# Cobalamin adenosyltransferase-like domain-containing protein (MMAB) in Felis catus

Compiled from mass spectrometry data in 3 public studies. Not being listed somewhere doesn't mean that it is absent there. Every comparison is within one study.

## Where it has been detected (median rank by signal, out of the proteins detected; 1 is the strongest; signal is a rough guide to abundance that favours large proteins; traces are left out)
* renal medulla  #1100 of 2400 (1 study)
* skeletal muscle  #1100 of 2100 (1 study)
* renal cortex  #1300 of 2600 (1 study)
* oocytes  #1500 of 3200 (1 study)